# Chlamydomonas reinhardtii EFG2 – Elongation factor 2

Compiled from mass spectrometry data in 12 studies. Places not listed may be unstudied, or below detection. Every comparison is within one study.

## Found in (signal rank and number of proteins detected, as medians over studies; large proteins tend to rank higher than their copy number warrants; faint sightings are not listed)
cultured cells  #31 of 1900 (9 studies, middle half 22 to 69)

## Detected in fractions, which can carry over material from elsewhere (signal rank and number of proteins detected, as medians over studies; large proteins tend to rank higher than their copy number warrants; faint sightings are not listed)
flagella, membrane and matrix  #19 of 560 (1 study)
cultured cells, extracellular vesicles  #41 of 1400 (1 study)
cilia  #130 of 940 (1 study)
cultured cells, culture medium  #120 of 690 (1 study)